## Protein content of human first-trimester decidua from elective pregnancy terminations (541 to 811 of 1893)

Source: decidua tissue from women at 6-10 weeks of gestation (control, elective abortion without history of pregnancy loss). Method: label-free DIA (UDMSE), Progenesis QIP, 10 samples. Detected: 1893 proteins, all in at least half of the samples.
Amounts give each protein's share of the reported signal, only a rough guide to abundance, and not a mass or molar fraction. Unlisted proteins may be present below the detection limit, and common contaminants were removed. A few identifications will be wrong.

| Symbol | Abundance (%) |
| --- | --- |
| HLA-C | 0.049 |
| RPL18A | 0.048 |
| RAB14 | 0.048 |
| ALDH1A2 | 0.048 |
| IGKV3-20/IGKV3D-20 | 0.048 |
| RPL13A/RPL13AP3 | 0.048 |
| YWHAH | 0.048 |
| WWC1 | 0.048 |
| CTAG2 | 0.048 |
| PPP2R1B | 0.048 |
| RAB7A | 0.048 |
| CCT2 | 0.047 |
| HNRNPA1 | 0.047 |
| MESD | 0.047 |
| PPP2CB/PPP2CA | 0.047 |
| GNAO1 | 0.047 |
| RPL5 | 0.047 |
| SOD2 | 0.047 |
| RCN1 | 0.047 |
| EEF1D | 0.047 |
| SEPTIN7 | 0.047 |
| SQOR | 0.047 |
| LRRC59 | 0.046 |
| QSOX1 | 0.046 |
| SFXN3 | 0.046 |
| ACTN2 | 0.046 |
| HSD3B1/HSD3B2 | 0.046 |
| ECHS1 | 0.046 |
| EIF4H | 0.046 |
| JUP | 0.046 |
| TANC2 | 0.045 |
| SOAT1 | 0.045 |
| HNRNPC | 0.045 |
| TAGLN | 0.045 |
| RPL7 | 0.045 |
| ACTR2 | 0.044 |
| SAMM50 | 0.044 |
| HSPA2 | 0.044 |
| UQCRC2 | 0.044 |
| SNX9 | 0.044 |
| SEC24C | 0.044 |
| HBG2/HBG1 | 0.044 |
| LAIR2/LAIR1 | 0.043 |
| SRP14 | 0.043 |
| RPL11 | 0.043 |
| TBC1D4 | 0.043 |
| PRPH | 0.043 |
| EPHX1 | 0.043 |
| EIF5A/EIF5AL1/EIF5A2 | 0.043 |
| RASGRP1 | 0.043 |
| VPS35 | 0.042 |
| NDUFV2 | 0.042 |
| ERP29 | 0.042 |
| COX6C | 0.042 |
| AHSG | 0.042 |
| KPNB1 | 0.042 |
| NPC2 | 0.042 |
| RPS10 | 0.042 |
| TPM2 | 0.042 |
| IBTK | 0.041 |
| PGD | 0.041 |
| KIF20B | 0.041 |
| PRDX3 | 0.041 |
| SEPTIN9 | 0.041 |
| CYP11A1 | 0.041 |
| SEC13 | 0.04 |
| UGP2 | 0.04 |
| SERBP1 | 0.04 |
| RPS23 | 0.04 |
| CMPK1 | 0.04 |
| RBMXL3 | 0.04 |
| GPI | 0.04 |
| NSF | 0.04 |
| FHAD1 | 0.04 |
| RPL10/RPL10L | 0.04 |
| CAVIN1 | 0.04 |
| MDH1 | 0.04 |
| CDC37 | 0.04 |
| TMEM109 | 0.039 |
| RPS13 | 0.039 |
| ACAA2 | 0.039 |
| ATP5F1C | 0.039 |
| HIRA | 0.039 |
| ALDH9A1 | 0.039 |
| TUBB | 0.039 |
| MIF | 0.039 |
| RAB8B | 0.039 |
| PDGFRA | 0.039 |
| SLC2A1 | 0.039 |
| ACO1 | 0.039 |
| CFL1 | 0.039 |
| MYLK | 0.039 |
| CPAP | 0.039 |
| MCF2L | 0.038 |
| SEC23A | 0.038 |
| AP3M1 | 0.038 |
| LRPAP1 | 0.038 |
| NNMT | 0.038 |
| C6 | 0.038 |
| CAPN2 | 0.038 |
| SRSF10/SRSF12 | 0.038 |
| TUBB8/TUBB8B | 0.038 |
| TSPO | 0.037 |
| MTCL2 | 0.037 |
| GNAS | 0.037 |
| LIMS1/LIMS2 | 0.037 |
| ATP2A3 | 0.037 |
| CASP8AP2 | 0.037 |
| RUVBL2 | 0.037 |
| SERPINB2 | 0.037 |
| RUVBL1 | 0.036 |
| NAPRT | 0.036 |
| FNDC3A | 0.036 |
| B2M | 0.036 |
| MOGS | 0.036 |
| MYOM3 | 0.035 |
| B4GALT5 | 0.035 |
| SELENBP1 | 0.035 |
| RPS19 | 0.035 |
| ANXA7 | 0.035 |
| KIF7 | 0.035 |
| MATR3 | 0.035 |
| SUCLG2 | 0.035 |
| COMP/THBS4 | 0.035 |
| DECR1 | 0.035 |
| ANKRD12 | 0.035 |
| PDLIM1 | 0.035 |
| PKLR | 0.035 |
| XPO6 | 0.034 |
| PSPC1 | 0.034 |
| NINL | 0.034 |
| GLG1 | 0.034 |
| API5 | 0.034 |
| ADD1 | 0.034 |
| GNAI1 | 0.034 |
| MNDA | 0.034 |
| LYN/FYN/YES1 | 0.034 |
| PCBP1/PCBP4 | 0.034 |
| TM9SF2 | 0.034 |
| HLA-B | 0.033 |
| TFRC | 0.033 |
| FKBP1A | 0.033 |
| LAMP1 | 0.033 |
| GMIP | 0.033 |
| KIN | 0.033 |
| PFDN2 | 0.033 |
| CD248 | 0.033 |
| GOT1 | 0.033 |
| GCC2 | 0.033 |
| SHMT2 | 0.033 |
| SERPINB1 | 0.033 |
| PSMA7 | 0.032 |
| AGRN | 0.032 |
| MACROH2A2 | 0.032 |
| CCDC88C | 0.032 |
| NDUFS1 | 0.032 |
| LMAN2 | 0.032 |
| SLC25A3 | 0.031 |
| MX1 | 0.031 |
| CAPG | 0.031 |
| CNPY2 | 0.031 |
| CDK5 | 0.031 |
| MAPK1 | 0.031 |
| RPS17 | 0.031 |
| MYH8 | 0.031 |
| ILF2 | 0.031 |
| AP2B1 | 0.031 |
| RPS15A | 0.031 |
| IARS2 | 0.031 |
| ALDH7A1 | 0.03 |
| KLHL41 | 0.03 |
| DNAJC8 | 0.03 |
| GPX3 | 0.03 |
| IMMT | 0.03 |
| KIF4A | 0.03 |
| CPNE6 | 0.03 |
| ESYT1 | 0.03 |
| SNTB2 | 0.03 |
| GZMA | 0.03 |
| PGLYRP2 | 0.03 |
| SEPTIN11 | 0.03 |
| APRT | 0.03 |
| ABAT | 0.03 |
| CAVIN2 | 0.03 |
| H2BC20P/H2BC19P/HIF3A | 0.03 |
| ATP6V0D1 | 0.03 |
| NUCB1 | 0.03 |
| RPS7 | 0.029 |
| VAT1 | 0.029 |
| MYLK2 | 0.029 |
| CA1 | 0.029 |
| ARHGDIA | 0.029 |
| LGMN | 0.029 |
| ALDH1B1 | 0.029 |
| H3Y2 | 0.029 |
| SACM1L | 0.029 |
| IGKV3D-11/IGKV3-11 | 0.029 |
| CPNE2 | 0.028 |
| PGRMC2 | 0.028 |
| PRDX4 | 0.028 |
| RAB21 | 0.028 |
| SLC3A2 | 0.028 |
| AP1G1 | 0.028 |
| GBP1 | 0.028 |
| NIBAN2 | 0.028 |
| PDIA5 | 0.028 |
| CGB3/CGB7/CGB2/… | 0.028 |
| OPTN | 0.028 |
| STT3A | 0.027 |
| PNP | 0.027 |
| MRPL11 | 0.027 |
| RPL10A | 0.027 |
| TMED7 | 0.027 |
| PSMD11 | 0.027 |
| YWHAQ | 0.027 |
| PSMC2 | 0.027 |
| APEX1 | 0.027 |
| IGLL5/IGLC1 | 0.027 |
| GDI1 | 0.027 |
| YBX1 | 0.027 |
| LOX | 0.027 |
| OSTC | 0.027 |
| SH3BGRL3 | 0.027 |
| SRSF7 | 0.027 |
| CCDC112 | 0.027 |
| EPB42 | 0.026 |
| RPS26/RPS26P11 | 0.026 |
| HP1BP3 | 0.026 |
| HNRNPUL2 | 0.026 |
| MYL2/MYL5/MYL10 | 0.026 |
| MYH7/DRC12 | 0.026 |
| SUB1 | 0.026 |
| HNRNPH3 | 0.026 |
| ALDOB | 0.026 |
| TPM3 | 0.026 |
| ANXA3 | 0.026 |
| PYGM | 0.026 |
| CEP135 | 0.026 |
| LRPPRC | 0.026 |
| PCDHB10 | 0.026 |
| RPL21 | 0.026 |
| SRSF1 | 0.026 |
| THY1 | 0.025 |
| PLXNA4 | 0.025 |
| CCDC91 | 0.025 |
| PIGR | 0.025 |
| DSTN | 0.025 |
| HSPE1 | 0.025 |
| GNAI2 | 0.025 |
| ILVBL | 0.025 |
| CYB5R1 | 0.025 |
| RHOB | 0.025 |
| SEPTIN6 | 0.025 |
| PCOLCE | 0.025 |
| TAF15 | 0.025 |
| PRXL2A | 0.025 |
| ITGB3 | 0.025 |
| Q6ZSA8 | 0.025 |
| RPL15 | 0.025 |
| SDHA | 0.024 |
| LPP | 0.024 |
| NPEPPS | 0.024 |
| ALAD | 0.024 |
| TRIM28 | 0.024 |
| GSTM5 | 0.024 |
| RPL17 | 0.024 |
| SUCLG1 | 0.024 |
| MMP12 | 0.024 |
| MYL11 | 0.024 |
| CTSG | 0.024 |
| RAB5A | 0.024 |